## rdsA, Ribosomal RNA dihydrouridine synthase in Escherichia coli

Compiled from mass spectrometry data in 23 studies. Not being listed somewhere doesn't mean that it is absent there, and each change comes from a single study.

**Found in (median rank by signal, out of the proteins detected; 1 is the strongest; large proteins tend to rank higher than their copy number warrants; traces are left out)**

- cultured cells (Escherichia coli with Escherichia virus T7) | no. 1100 of 2700 (1 study)
- cultured cells | no. 1200 of 2100 (18 studies, middle half 1000 to 1400)
- biofilm | no. 1700 of 2500 (1 study)

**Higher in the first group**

- 90 min outgrowth vs stationary phase (0 min) — Escherichia coli K-12 cells growing in LB — 11-fold (n=2)
- corramycin (0.125x MIC) vs DMSO — Escherichia coli ATCC 25922 cells grown in LB to early stationary phase — 1.7-fold (n=4)

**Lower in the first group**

- 20S particles vs 30S particles, both in rneΔMTS strain — 20S particles from sucrose gradients of Escherichia coli K-12 cells vs 30S ribosomal particles from sucrose gradients of Escherichia coli K-12 cells — 7.2-fold (n=3)
- hfq deletion vs wild type — Escherichia coli K-12 MG1655 cells grown in Gutnick minimal medium and nitrogen-starved for 24 h — 2-fold (n=3)